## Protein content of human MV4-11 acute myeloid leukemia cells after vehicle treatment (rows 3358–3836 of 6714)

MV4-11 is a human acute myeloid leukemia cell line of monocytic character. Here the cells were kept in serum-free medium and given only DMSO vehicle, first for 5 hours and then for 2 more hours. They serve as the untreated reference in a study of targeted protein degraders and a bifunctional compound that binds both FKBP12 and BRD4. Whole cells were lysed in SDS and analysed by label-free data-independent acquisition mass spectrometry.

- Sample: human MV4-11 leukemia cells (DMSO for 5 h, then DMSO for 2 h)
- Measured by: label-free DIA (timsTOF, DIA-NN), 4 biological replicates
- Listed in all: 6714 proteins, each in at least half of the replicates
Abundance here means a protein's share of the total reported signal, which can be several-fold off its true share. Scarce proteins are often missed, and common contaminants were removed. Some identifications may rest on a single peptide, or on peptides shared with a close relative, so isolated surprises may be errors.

symbol	name	amount (ppm)	found in
ALG11	GDP-Man:Man(3)GlcNAc(2)-PP-Dol alpha-1,2-mannosyltransferase	38	4/4
DDX54	ATP-dependent RNA helicase DDX54	38	4/4
YARS2	Tyrosine--tRNA ligase, mitochondrial	38	4/4
SLC30A1	Proton-coupled zinc antiporter SLC30A1	38	4/4
DHX29	ATP-dependent RNA helicase DHX29	38	4/4
KLHL22	Kelch-like protein 22	38	4/4
RNASE2	Non-secretory ribonuclease	38	4/4
DHX38	Pre-mRNA-splicing factor ATP-dependent RNA helicase PRP16	38	4/4
TOR4A	Torsin-4A	38	4/4
TXLNG	Gamma-taxilin	38	4/4
SLC16A1	Monocarboxylate transporter 1	38	4/4
STEAP3	Metalloreductase STEAP3	38	4/4
ECSIT	Evolutionarily conserved signaling intermediate in Toll pathway, mitochondrial	38	4/4
CCDC134	Coiled-coil domain-containing protein 134	38	4/4
ERGIC2	Endoplasmic reticulum-Golgi intermediate compartment protein 2	38	4/4
PTPRA	Receptor-type tyrosine-protein phosphatase alpha	38	4/4
RBCK1	RanBP-type and C3HC4-type zinc finger-containing protein 1	38	4/4
FCF1	rRNA-processing protein FCF1 homolog	38	4/4
MIDEAS	Mitotic deacetylase-associated SANT domain protein	38	4/4
YIPF3	Protein YIPF3	38	4/4
PPP1R21	Protein phosphatase 1 regulatory subunit 21	38	4/4
TGFBR1	TGF-beta receptor type-1	38	4/4
HARS2	Histidine--tRNA ligase, mitochondrial	38	4/4
ARHGEF7	Rho guanine nucleotide exchange factor 7	38	4/4
NAGK	N-acetyl-D-glucosamine kinase	38	4/4
DOHH	Deoxyhypusine hydroxylase	38	4/4
SRA1	Steroid receptor RNA activator 1	38	4/4
HINT3	Adenosine 5'-monophosphoramidase HINT3	38	4/4
LLGL1	Lethal(2) giant larvae protein homolog 1	38	4/4
PIK3C2A	Phosphatidylinositol 4-phosphate 3-kinase C2 domain-containing subunit alpha	38	4/4
AMFR	E3 ubiquitin-protein ligase AMFR	38	4/4
ZC3H13	Zinc finger CCCH domain-containing protein 13	38	4/4
SDAD1	Protein SDA1 homolog	38	4/4
ANAPC2	Anaphase-promoting complex subunit 2	38	4/4
HSF1	Heat shock factor protein 1	38	4/4
TLK1	Serine/threonine-protein kinase tousled-like 1	38	4/4
STX17	Syntaxin-17	38	4/4
KLK1	Kallikrein-1	38	4/4
METTL16	RNA N(6)-adenosine-methyltransferase METTL16	38	4/4
MMS19	MMS19 nucleotide excision repair protein homolog	38	4/4
CNOT10	CCR4-NOT transcription complex subunit 10	38	4/4
SETD1A	Histone-lysine N-methyltransferase SETD1A	38	4/4
VPS45	Vacuolar protein sorting-associated protein 45	37	4/4
TERF2	Telomeric repeat-binding factor 2	37	4/4
MED23	Mediator of RNA polymerase II transcription subunit 23	37	4/4
CARD8	Caspase recruitment domain-containing protein 8	37	4/4
MTMR6	Phosphatidylinositol-3,5-bisphosphate 3-phosphatase MTMR6	37	4/4
CCPG1	Cell cycle progression protein 1	37	4/4
CAST	Calpastatin	37	4/4
KIFC1	Kinesin-like protein KIFC1	37	4/4
CHCHD7	Coiled-coil-helix-coiled-coil-helix domain-containing protein 7	37	4/4
TRIQK	Triple QxxK/R motif-containing protein	37	4/4
ZFPL1	Zinc finger protein-like 1	37	4/4
SEC24A	Protein transport protein Sec24A	37	4/4
IRAK3	Interleukin-1 receptor-associated kinase 3	37	4/4
ALDH3A2	Aldehyde dehydrogenase family 3 member A2	37	4/4
CNOT6L	CCR4-NOT transcription complex subunit 6-like	37	4/4
ZNRF2	E3 ubiquitin-protein ligase ZNRF2	37	4/4
UTP25	U3 small nucleolar RNA-associated protein 25 homolog	37	4/4
OSBPL9	Oxysterol-binding protein-related protein 9	37	4/4
ZNF668	Zinc finger protein 668	37	4/4
ARMCX3	Armadillo repeat-containing X-linked protein 3	37	4/4
ASL	Argininosuccinate lyase	37	4/4
KRTCAP2	Dolichyl-diphosphooligosaccharide--protein glycosyltransferase subunit KCP2	37	4/4
MPHOSPH10	U3 small nucleolar ribonucleoprotein protein MPP10	37	4/4
DSCAM	Cell adhesion molecule DSCAM	37	4/4
CYB5A	Cytochrome b5	37	4/4
GOLPH3	Golgi phosphoprotein 3	37	4/4
CHAMP1	Chromosome alignment-maintaining phosphoprotein 1	37	4/4
OTULIN	Ubiquitin thioesterase otulin	37	4/4
TPMT	Thiopurine S-methyltransferase	37	4/4
HSP90AB2P	Putative heat shock protein HSP 90-beta 2	37	2/4
POLR2I	DNA-directed RNA polymerase II subunit RPB9	37	4/4
FARS2	Phenylalanine--tRNA ligase, mitochondrial	37	4/4
CWC22	Pre-mRNA-splicing factor CWC22 homolog	37	4/4
BMPR1A	Bone morphogenetic protein receptor type-1A	37	4/4
GHITM	Growth hormone-inducible transmembrane protein	37	4/4
MAGED2	Melanoma-associated antigen D2	37	4/4
GTPBP1	GTP-binding protein 1	37	4/4
MTM1	Myotubularin	37	4/4
IAH1	Isoamyl acetate-hydrolyzing esterase 1 homolog	37	4/4
PHYH	Phytanoyl-CoA dioxygenase, peroxisomal	36	4/4
TRPV2	Transient receptor potential cation channel subfamily V member 2	36	4/4
CLASP1	CLIP-associating protein 1	36	4/4
ADNP	Activity-dependent neuroprotector homeobox protein	36	4/4
ARFGAP3	ADP-ribosylation factor GTPase-activating protein 3	36	4/4
ACOT11	Acyl-coenzyme A thioesterase 11	36	4/4
SPECC1	Cytospin-B	36	4/4
ATRNL1	Attractin-like protein 1	36	4/4
RETSAT	All-trans-retinol 13,14-reductase	36	4/4
FSCN1	Fascin	36	4/4
PPM1L	Protein phosphatase 1L	36	4/4
TBC1D10B	TBC1 domain family member 10B	36	4/4
POLR3A	DNA-directed RNA polymerase III subunit RPC1	36	4/4
NDUFS6	NADH dehydrogenase [ubiquinone] iron-sulfur protein 6, mitochondrial	36	4/4
IGBP1	Immunoglobulin-binding protein 1	36	4/4
SGF29	SAGA-associated factor 29	36	4/4
FAM107B	Protein FAM107B	36	4/4
TBC1D23	TBC1 domain family member 23	36	4/4
PDE6D	Retinal rod rhodopsin-sensitive cGMP 3',5'-cyclic phosphodiesterase subunit delta	36	4/4
CTU2	Cytoplasmic tRNA 2-thiolation protein 2	36	4/4
BET1L	BET1-like protein	36	4/4
MIA3	Transport and Golgi organization protein 1 homolog	36	4/4
POLR3B	DNA-directed RNA polymerase III subunit RPC2	36	4/4
MARCHF5	E3 ubiquitin-protein ligase MARCHF5	36	4/4
APLP2	Amyloid beta precursor like protein 2	36	4/4
UTRN	Utrophin	36	4/4
PMS2	Mismatch repair endonuclease PMS2	36	4/4
URB1	Nucleolar pre-ribosomal-associated protein 1	36	4/4
EXOSC3	Exosome complex component RRP40	36	4/4
TOR1AIP2	Torsin-1A-interacting protein 2	36	4/4
POLR1A	DNA-directed RNA polymerase I subunit RPA1	36	4/4
ERBIN	Erbin	36	4/4
HDAC6	Protein deacetylase HDAC6	36	4/4
PTP4A1	Protein tyrosine phosphatase type IVA 1	36	4/4
CREG1	Protein CREG1	36	4/4
ZZEF1	Zinc finger ZZ-type and EF-hand domain-containing protein 1	36	4/4
TRAPPC2L	Trafficking protein particle complex subunit 2-like protein	36	4/4
PAPOLB	Poly(A) polymerase beta	36	3/4
CNOT11	CCR4-NOT transcription complex subunit 11	36	4/4
SUGP1	SURP and G-patch domain-containing protein 1	36	4/4
ZNF512	Zinc finger protein 512	36	4/4
ADCK1	AarF domain-containing protein kinase 1	36	3/4
SENP3	Sentrin-specific protease 3	36	4/4
Q6ZSR9	Uncharacterized protein FLJ45252	36	4/4
PEX16	Peroxisomal membrane protein PEX16	36	4/4
LEMD3	Inner nuclear membrane protein Man1	35	4/4
SRCAP	Helicase SRCAP	35	4/4
INTS7	Integrator complex subunit 7	35	4/4
RABEP1	Rab GTPase-binding effector protein 1	35	4/4
CEP290	Centrosomal protein of 290 kDa	35	4/4
SORBS3	Vinexin	35	4/4
GOLGA8Q	Golgin subfamily A member 8Q	35	4/4
WDR6	tRNA (34-2'-O)-methyltransferase regulator WDR6	35	4/4
GSR	Glutathione reductase, mitochondrial	35	4/4
METTL26	Methyltransferase-like 26	35	4/4
RABGEF1	Rab5 GDP/GTP exchange factor	35	4/4
TATDN1	Deoxyribonuclease TATDN1	35	4/4
PSD4	PH and SEC7 domain-containing protein 4	35	4/4
NMNAT1	Nicotinamide/nicotinic acid mononucleotide adenylyltransferase 1	35	4/4
MRM3	rRNA methyltransferase 3, mitochondrial	35	4/4
NUP62	Nuclear pore glycoprotein p62	35	4/4
EXOC5	Exocyst complex component 5	35	4/4
DDX10	Probable ATP-dependent RNA helicase DDX10	35	4/4
FAM91A1	Protein FAM91A1	35	4/4
GGA1	ADP-ribosylation factor-binding protein GGA1	35	4/4
ABCB7	Iron-sulfur clusters transporter ABCB7, mitochondrial	35	4/4
COG1	Conserved oligomeric Golgi complex subunit 1	35	4/4
PIH1D1	PIH1 domain-containing protein 1	35	4/4
ACTR10	Actin-related protein 10	35	4/4
CSGALNACT2	Chondroitin sulfate N-acetylgalactosaminyltransferase 2	35	4/4
TRMT1L	tRNA (guanine(27)-N(2))-dimethyltransferase	35	4/4
ZMIZ1	Zinc finger MIZ domain-containing protein 1	35	4/4
PI4K2A	Phosphatidylinositol 4-kinase type 2-alpha	35	4/4
LTV1	Protein LTV1 homolog	35	4/4
UTP15	U3 small nucleolar RNA-associated protein 15 homolog	35	4/4
CSF1R	Macrophage colony-stimulating factor 1 receptor	35	4/4
PLPP6	Polyisoprenoid diphosphate/phosphate phosphohydrolase PLPP6	35	4/4
MLH1	DNA mismatch repair protein Mlh1	35	4/4
TRADD	Tumor necrosis factor receptor type 1-associated DEATH domain protein	35	4/4
MEF2C	Myocyte-specific enhancer factor 2C	35	4/4
ATP2C1	Calcium-transporting ATPase type 2C member 1	35	4/4
SBDS	Ribosome maturation protein SBDS	35	4/4
STX6	Syntaxin-6	35	4/4
SLC25A15	Mitochondrial ornithine transporter 1	35	4/4
RASGRP2	RAS guanyl-releasing protein 2	35	4/4
HAX1	HCLS1-associated protein X-1	35	4/4
CRAT	Carnitine O-acetyltransferase	35	4/4
RUNX2	Runt-related transcription factor 2	35	4/4
CES1P1	Putative inactive carboxylesterase 4	35	4/4
TTC21A	Tetratricopeptide repeat protein 21A	35	2/4
PIK3R2	Phosphatidylinositol 3-kinase regulatory subunit beta	35	4/4
WASHC3	WASH complex subunit 3	35	4/4
KDM5C	Lysine-specific demethylase 5C	35	4/4
JAGN1	Protein jagunal homolog 1	35	4/4
SSU72	RNA polymerase II subunit A C-terminal domain phosphatase SSU72	35	4/4
MINPP1	Multiple inositol polyphosphate phosphatase 1	35	4/4
TIMM8B	Mitochondrial import inner membrane translocase subunit Tim8 B	35	4/4
COPS7A	COP9 signalosome complex subunit 7a	35	4/4
RARS2	Probable arginine--tRNA ligase, mitochondrial	35	4/4
MED30	Mediator of RNA polymerase II transcription subunit 30	35	4/4
MCAT	Malonyl-CoA-acyl carrier protein transacylase, mitochondrial	35	4/4
ANKS1A	Ankyrin repeat and SAM domain-containing protein 1A	35	4/4
NAT14	Probable N-acetyltransferase 14	35	4/4
PAXBP1	PAX3- and PAX7-binding protein 1	35	4/4
PLA2G4A	Cytosolic phospholipase A2	35	4/4
DHRS7B	Dehydrogenase/reductase SDR family member 7B	35	4/4
CEP170	Centrosomal protein of 170 kDa	35	4/4
TIMM8A	Mitochondrial import inner membrane translocase subunit Tim8 A	35	4/4
BCL11A	BCL11 transcription factor A	35	4/4
GCLM	Glutamate--cysteine ligase regulatory subunit	35	4/4
NDUFA7	NADH dehydrogenase [ubiquinone] 1 alpha subcomplex subunit 7	35	4/4
FASTKD5	FAST kinase domain-containing protein 5, mitochondrial	35	4/4
ARRDC1	Arrestin domain-containing protein 1	35	4/4
FOXP1	Forkhead box protein P1	35	4/4
LRWD1	Leucine-rich repeat and WD repeat-containing protein 1	35	4/4
LSP1	Lymphocyte-specific protein 1	35	4/4
NKIRAS2	NF-kappa-B inhibitor-interacting Ras-like protein 2	35	4/4
ARMT1	Damage-control phosphatase ARMT1	35	4/4
ARID2	AT-rich interactive domain-containing protein 2	35	4/4
RIDA	2-iminobutanoate/2-iminopropanoate deaminase	35	4/4
DOK1	Docking protein 1	35	4/4
CASP8	Caspase-8	35	4/4
USE1	Vesicle transport protein USE1	34	4/4
DYM	Dymeclin	34	4/4
ERCC3	General transcription and DNA repair factor IIH helicase/translocase subunit XPB	34	4/4
MED16	Mediator of RNA polymerase II transcription subunit 16	34	4/4
BCKDK	Branched-chain alpha-ketoacid dehydrogenase kinase	34	4/4
NBEAL1	Neurobeachin-like protein 1	34	4/4
HERC4	Probable E3 ubiquitin-protein ligase HERC4	34	4/4
CENPC	Centromere protein C	34	4/4
INTS10	Integrator complex subunit 10	34	4/4
PAPSS1	Bifunctional 3'-phosphoadenosine 5'-phosphosulfate synthase 1	34	4/4
WDR74	WD repeat-containing protein 74	34	4/4
TYK2	Non-receptor tyrosine-protein kinase TYK2	34	4/4
RCSD1	CapZ-interacting protein	34	4/4
CDK19	Cyclin-dependent kinase 19	34	4/4
BCL10	B-cell lymphoma/leukemia 10	34	4/4
NUDT16	U8 snoRNA-decapping enzyme	34	4/4
INTS12	Integrator complex subunit 12	34	4/4
SHTN1	Shootin-1	34	4/4
SMS	Spermine synthase	34	4/4
CSNK1G3	Casein kinase I isoform gamma-3	34	4/4
ENTPD4	Ectonucleoside triphosphate diphosphohydrolase 4	34	4/4
DHX16	Pre-mRNA-splicing factor ATP-dependent RNA helicase DHX16	34	4/4
MRPL50	Large ribosomal subunit protein mL50	34	4/4
MRPS5	Small ribosomal subunit protein uS5m	34	4/4
RPUSD3	Mitochondrial mRNA pseudouridine synthase RPUSD3	34	4/4
TRRAP	Transformation/transcription domain-associated protein	34	4/4
TFB2M	Dimethyladenosine transferase 2, mitochondrial	34	4/4
THG1L	Probable tRNA(His) guanylyltransferase	34	4/4
GPT2	Alanine aminotransferase 2	34	4/4
SKP1	S-phase kinase-associated protein 1	34	4/4
TBK1	Serine/threonine-protein kinase TBK1	34	4/4
EVI2B	Protein EVI2B	34	4/4
TBC1D24	TBC1 domain family member 24	34	4/4
PPIL4	Peptidyl-prolyl cis-trans isomerase-like 4	34	4/4
NFU1	NFU1 iron-sulfur cluster scaffold homolog, mitochondrial	34	4/4
EVL	Ena/VASP-like protein	34	4/4
SYNRG	Synergin gamma	34	4/4
ZNF845	Zinc finger protein 845	34	4/4
TACC3	Transforming acidic coiled-coil-containing protein 3	34	4/4
NUDT9	ADP-ribose pyrophosphatase, mitochondrial	34	4/4
OR4K3	Olfactory receptor 4K3	34	4/4
TMPPE	Transmembrane protein with metallophosphoesterase domain	34	4/4
KIF4A	Chromosome-associated kinesin KIF4A	34	4/4
DDX55	ATP-dependent RNA helicase DDX55	34	4/4
PPP2R5C	Serine/threonine-protein phosphatase 2A 56 kDa regulatory subunit gamma isoform	34	4/4
TBC1D22A	TBC1 domain family member 22A	34	4/4
MBOAT7	Membrane-bound acylglycerophosphatidylinositol O-acyltransferase MBOAT7	34	4/4
EIF4A2	Eukaryotic initiation factor 4A-II	34	4/4
REPS1	RalBP1-associated Eps domain-containing protein 1	34	4/4
BRD8	Bromodomain-containing protein 8	33	4/4
PFKFB4	6-phosphofructo-2-kinase/fructose-2,6-bisphosphatase 4	33	4/4
LYST	Lysosomal-trafficking regulator	33	4/4
EARS2	Nondiscriminating glutamyl-tRNA synthetase EARS2, mitochondrial	33	4/4
DCAF13	DDB1- and CUL4-associated factor 13	33	4/4
PHF14	PHD finger protein 14	33	4/4
MRPL33	Large ribosomal subunit protein bL33m	33	4/4
NCOR1	Nuclear receptor corepressor 1	33	4/4
SPIN1	Spindlin-1	33	4/4
PARL	Presenilin-associated rhomboid-like protein, mitochondrial	33	4/4
MTMR14	Phosphatidylinositol-3,5-bisphosphate 3-phosphatase MTMR14	33	4/4
ACSS1	Acetyl-coenzyme A synthetase 2-like, mitochondrial	33	4/4
UBE3A	Ubiquitin-protein ligase E3A	33	4/4
DHX36	ATP-dependent DNA/RNA helicase DHX36	33	4/4
GTF2E1	General transcription factor IIE subunit 1	33	4/4
RPS6KB2	Ribosomal protein S6 kinase beta-2	33	4/4
NDUFA3	NADH dehydrogenase [ubiquinone] 1 alpha subcomplex subunit 3	33	4/4
NKRF	NF-kappa-B-repressing factor	33	4/4
TOR1B	Torsin-1B	33	4/4
TRAPPC10	Trafficking protein particle complex subunit 10	33	4/4
POU2F1	POU domain, class 2, transcription factor 1	33	4/4
INTS2	Integrator complex subunit 2	33	4/4
SDHD	Succinate dehydrogenase [ubiquinone] cytochrome b small subunit, mitochondrial	33	4/4
SLC27A4	Long-chain fatty acid transport protein 4	33	4/4
HMBS	Porphobilinogen deaminase	33	4/4
MEN1	Menin	33	4/4
COG4	Conserved oligomeric Golgi complex subunit 4	33	4/4
NUB1	NEDD8 ultimate buster 1	33	4/4
RIOK2	Serine/threonine-protein kinase RIO2	33	4/4
TRIP4	Activating signal cointegrator 1	33	4/4
CMTR1	Cap-specific mRNA (nucleoside-2'-O-)-methyltransferase 1	33	4/4
TNFAIP2	Tumor necrosis factor alpha-induced protein 2	33	4/4
GOLGB1	Golgin subfamily B member 1	33	4/4
FRY	Protein furry homolog	33	4/4
MAPK9	Mitogen-activated protein kinase 9	33	4/4
COQ9	Ubiquinone biosynthesis protein COQ9, mitochondrial	33	4/4
MADD	MAP kinase-activating death domain protein	33	4/4
GTF3C4	General transcription factor 3C polypeptide 4	33	4/4
POGK	Pogo transposable element with KRAB domain	33	4/4
RBM6	RNA-binding protein 6	33	4/4
RPP14	Ribonuclease P protein subunit p14	33	4/4
PAK1IP1	p21-activated protein kinase-interacting protein 1	33	4/4
CHKA	Choline kinase alpha	33	4/4
CARD19	Caspase recruitment domain-containing protein 19	33	4/4
DNAJC10	DnaJ homolog subfamily C member 10	33	4/4
BORCS7	BLOC-1-related complex subunit 7	33	4/4
AGO2	Protein argonaute-2	33	4/4
NKTR	NK-tumor recognition protein	33	4/4
FAM3A	Protein FAM3A	33	4/4
RAB20	Ras-related protein Rab-20	33	4/4
POLR1B	DNA-directed RNA polymerase I subunit RPA2	33	4/4
SPAG7	Sperm-associated antigen 7	33	4/4
RABGGTB	Geranylgeranyl transferase type-2 subunit beta	33	4/4
LPCAT1	Lysophosphatidylcholine acyltransferase 1	33	4/4
ZC3H11A	Zinc finger CCCH domain-containing protein 11A	33	4/4
KIF15	Kinesin-like protein KIF15	33	4/4
OSTM1	Osteopetrosis-associated transmembrane protein 1	33	4/4
NFS1	Cysteine desulfurase	33	4/4
TGS1	Trimethylguanosine synthase	33	4/4
CUL4B	Cullin-4B	33	4/4
CDKAL1	Threonylcarbamoyladenosine tRNA methylthiotransferase	32	4/4
WASHC2A	WASH complex subunit 2A	32	4/4
ZW10	Centromere/kinetochore protein zw10 homolog	32	4/4
VIRMA	Protein virilizer homolog	32	4/4
GMNN	Geminin	32	4/4
MOB4	MOB-like protein phocein	32	4/4
MT-ND2	NADH-ubiquinone oxidoreductase chain 2	32	4/4
PRAG1	Inactive tyrosine-protein kinase PRAG1	32	4/4
VPS33B	Vacuolar protein sorting-associated protein 33B	32	4/4
DBT	Lipoamide acyltransferase component of branched-chain alpha-keto acid dehydrogenase complex, mitochondrial	32	4/4
DDRGK1	DDRGK domain-containing protein 1	32	4/4
ZC3H14	Zinc finger CCCH domain-containing protein 14	32	4/4
HS1BP3	HCLS1-binding protein 3	32	4/4
ZFAND1	AN1-type zinc finger protein 1	32	4/4
MAP2K3	Dual specificity mitogen-activated protein kinase kinase 3	32	4/4
POLR2C	DNA-directed RNA polymerase II subunit RPB3	32	4/4
GALE	UDP-glucose 4-epimerase	32	4/4
FLYWCH2	FLYWCH family member 2	32	4/4
PDE3B	cGMP-inhibited 3',5'-cyclic phosphodiesterase 3B	32	4/4
TMEM59	Transmembrane protein 59	32	4/4
BLOC1S1	Biogenesis of lysosome-related organelles complex 1 subunit 1	32	4/4
TSEN34	tRNA-splicing endonuclease subunit Sen34	32	4/4
VWDE	von Willebrand factor D and EGF domain-containing protein	32	3/4
TTC27	Tetratricopeptide repeat protein 27	32	4/4
VPS52	Vacuolar protein sorting-associated protein 52 homolog	32	4/4
SLC5A3	Sodium/myo-inositol cotransporter	32	4/4
SLC27A3	Long-chain fatty acid transport protein 3	32	4/4
ARL6IP4	ADP-ribosylation factor-like protein 6-interacting protein 4	32	4/4
PRCC	Proline-rich protein PRCC	32	4/4
TANGO2	Transport and Golgi organization protein 2 homolog	32	4/4
RIN3	Ras and Rab interactor 3	32	4/4
NSD3	Histone-lysine N-methyltransferase NSD3	32	4/4
GMFB	Glia maturation factor beta	32	4/4
GPSM3	G-protein-signaling modulator 3	32	4/4
SCAMP1	Secretory carrier-associated membrane protein 1	32	4/4
LEMD2	LEM domain-containing protein 2	32	4/4
TRAPPC6B	Trafficking protein particle complex subunit 6B	32	4/4
TTC7A	Tetratricopeptide repeat protein 7A	32	4/4
OSTC	Oligosaccharyltransferase complex subunit OSTC	32	4/4
RBM27	RNA-binding protein 27	32	4/4
GOLM2	Protein GOLM2	32	4/4
ZMIZ2	Zinc finger MIZ domain-containing protein 2	32	4/4
MPV17	Mitochondrial inner membrane protein Mpv17	32	4/4
TMEM259	Membralin	32	4/4
GOLIM4	Golgi integral membrane protein 4	32	4/4
CEP85	Centrosomal protein of 85 kDa	32	4/4
EHD4	EH domain-containing protein 4	32	4/4
PANK4	4'-phosphopantetheine phosphatase	32	4/4
NAAA	N-acylethanolamine-hydrolyzing acid amidase	32	4/4
DEF6	Differentially expressed in FDCP 6 homolog	32	4/4
CHML	Rab proteins geranylgeranyltransferase component A 2	32	4/4
TDG	G/T mismatch-specific thymine DNA glycosylase	32	4/4
GPATCH11	G patch domain-containing protein 11	32	4/4
SLC39A11	Zinc transporter ZIP11	32	4/4
HGSNAT	Heparan-alpha-glucosaminide N-acetyltransferase	32	4/4
TXNRD2	Thioredoxin reductase 2, mitochondrial	32	4/4
C19orf25	UPF0449 protein C19orf25	32	4/4
NLRX1	NLR family member X1	32	4/4
COMMD1	COMM domain-containing protein 1	32	4/4
EP300	Histone acetyltransferase p300	32	4/4
ABT1	Activator of basal transcription 1	32	4/4
VAMP3	Vesicle-associated membrane protein 3	32	4/4
APOBEC3G	DNA dC->dU-editing enzyme APOBEC-3G	32	4/4
NDN	Necdin	32	4/4
NAIP	Baculoviral IAP repeat-containing protein 1	32	4/4
ABCC4	ATP-binding cassette sub-family C member 4	32	4/4
TRIAP1	TP53-regulated inhibitor of apoptosis 1	32	4/4
TENT2	Poly(A) RNA polymerase GLD2	32	4/4
MIPEP	Mitochondrial intermediate peptidase	32	4/4
CTBS	Di-N-acetylchitobiase	32	4/4
LRRC25	Leucine-rich repeat-containing protein 25	32	4/4
FLOT2	Flotillin-2	32	4/4
ALDH1L2	Mitochondrial 10-formyltetrahydrofolate dehydrogenase	32	4/4
SRP19	Signal recognition particle 19 kDa protein	31	4/4
PEX14	Peroxisomal membrane protein PEX14	31	4/4
NMI	N-myc-interactor	31	4/4
PNPLA2	Patatin-like phospholipase domain-containing protein 2	31	4/4
MED13L	Mediator of RNA polymerase II transcription subunit 13-like	31	4/4
PPM1F	Protein phosphatase 1F	31	4/4
RPAP1	RNA polymerase II-associated protein 1	31	4/4
GPALPP1	GPALPP motifs-containing protein 1	31	4/4
CHAF1A	Chromatin assembly factor 1 subunit A	31	4/4
NDUFAF7	Protein arginine methyltransferase NDUFAF7, mitochondrial	31	4/4
STRIP1	Striatin-interacting protein 1	31	4/4
LIMD2	LIM domain-containing protein 2	31	4/4
OXR1	Oxidation resistance protein 1	31	4/4
MTHFR	Methylenetetrahydrofolate reductase (NADPH)	31	4/4
CD2AP	CD2-associated protein	31	4/4
CCM2	Cerebral cavernous malformations 2 protein	31	4/4
GLB1L2	Beta-galactosidase-1-like protein 2	31	4/4
ANKRD46	Ankyrin repeat domain-containing protein 46	31	4/4
HPDL	4-hydroxyphenylpyruvate dioxygenase-like protein	31	4/4
SHPK	Sedoheptulokinase	31	4/4
SLC38A5	Sodium-coupled neutral amino acid transporter 5	31	4/4
POM121C	Nuclear envelope pore membrane protein POM 121C	31	4/4
RACGAP1	Rac GTPase-activating protein 1	31	4/4
CCDC106	Coiled-coil domain-containing protein 106	31	4/4
MCEMP1	Mast cell-expressed membrane protein 1	31	4/4
ASCC1	Activating signal cointegrator 1 complex subunit 1	31	4/4
ATL2	Atlastin-2	31	4/4
DDX52	Probable ATP-dependent RNA helicase DDX52	31	4/4
RAP1BL/RAP1B	Ras-related protein Rap-1b-like protein	31	4/4
INSR	Insulin receptor	31	4/4
CBL	E3 ubiquitin-protein ligase CBL	31	4/4
LCLAT1	Lysocardiolipin acyltransferase 1	31	4/4
TAB1	TGF-beta-activated kinase 1 and MAP3K7-binding protein 1	31	4/4
MED14	Mediator of RNA polymerase II transcription subunit 14	31	4/4
MAN1A1	Mannosyl-oligosaccharide 1,2-alpha-mannosidase IA	31	4/4
MRPS21	Small ribosomal subunit protein bS21m	31	4/4
RDH14	Retinol dehydrogenase 14	31	4/4
TBCC	Tubulin-specific chaperone C	31	4/4
MED25	Mediator of RNA polymerase II transcription subunit 25	31	4/4
BRD1	Bromodomain-containing protein 1	31	4/4
GUSB	Beta-glucuronidase	31	4/4
ERH	Enhancer of rudimentary homolog	31	4/4
CTNNA1	Catenin alpha-1	31	4/4
MBP	Myelin basic protein	31	4/4
SMYD5	Protein-lysine N-trimethyltransferase SMYD5	31	4/4
TMEM192	Transmembrane protein 192	31	4/4
CBX1	Chromobox protein homolog 1	31	4/4
PTGS1	Prostaglandin G/H synthase 1	31	4/4
USP25	Ubiquitin carboxyl-terminal hydrolase 25	31	4/4
ARHGAP18	Rho GTPase-activating protein 18	31	4/4
DCAF1	DDB1- and CUL4-associated factor 1	31	4/4
SEMA4A	Semaphorin-4A	31	4/4
ITGB7	Integrin beta-7	31	4/4
WDR46	WD repeat-containing protein 46	31	4/4
SEC14L2	SEC14-like protein 2	31	3/4
HNRNPLL	Heterogeneous nuclear ribonucleoprotein L-like	31	4/4
SSR3	Translocon-associated protein subunit gamma	31	4/4
NPC2	NPC intracellular cholesterol transporter 2	31	4/4
SLCO2B1	Solute carrier organic anion transporter family member 2B1	31	4/4
HMG20A	High mobility group protein 20A	31	4/4
ITPK1	Inositol-tetrakisphosphate 1-kinase	31	4/4
PARS2	Probable proline--tRNA ligase, mitochondrial	31	4/4
NIBAN2	Protein Niban 2	31	4/4
HPS6	BLOC-2 complex member HPS6	31	4/4
CHST11	Carbohydrate sulfotransferase 11	31	4/4
AKT2	RAC-beta serine/threonine-protein kinase	31	4/4
CDC27	Cell division cycle protein 27 homolog	31	4/4
HTT	Huntingtin	31	4/4
PLXND1	Plexin-D1	31	4/4
MARS2	Methionine--tRNA ligase, mitochondrial	31	4/4
MED26	Mediator of RNA polymerase II transcription subunit 26	31	4/4
HSD17B7	3-keto-steroid reductase/17-beta-hydroxysteroid dehydrogenase 7	31	4/4
RIF1	Telomere-associated protein RIF1	31	4/4
KMT2A	Histone-lysine N-methyltransferase 2A	31	4/4
DDX51	ATP-dependent RNA helicase DDX51	31	4/4
SLC37A2	Glucose-6-phosphate exchanger SLC37A2	31	4/4
RPP30	Ribonuclease P protein subunit p30	31	4/4
PCK2	Phosphoenolpyruvate carboxykinase [GTP], mitochondrial	30	4/4
LRRC8D	Volume-regulated anion channel subunit LRRC8D	30	4/4
CCNB2	G2/mitotic-specific cyclin-B2	30	4/4
ZMAT2	Zinc finger matrin-type protein 2	30	4/4
FBXO4	F-box only protein 4	30	4/4
RPRD1A	Regulation of nuclear pre-mRNA domain-containing protein 1A	30	4/4
VPS37C	Vacuolar protein sorting-associated protein 37C	30	4/4
CCNT1	Cyclin-T1	30	4/4
BTD	Biotinidase	30	4/4
SCARB2	Lysosome membrane protein 2	30	4/4
FCHO1	F-BAR domain only protein 1	30	4/4
CHP1	Calcineurin B homologous protein 1	30	4/4
TRIM65	E3 ubiquitin-protein ligase TRIM65	30	4/4
HELLS	Lymphoid-specific helicase	30	4/4
EHMT2	Histone-lysine N-methyltransferase EHMT2	30	4/4
LSM14B	Protein LSM14 homolog B	30	4/4
TRMT6	tRNA (adenine(58)-N(1))-methyltransferase non-catalytic subunit TRM6	30	4/4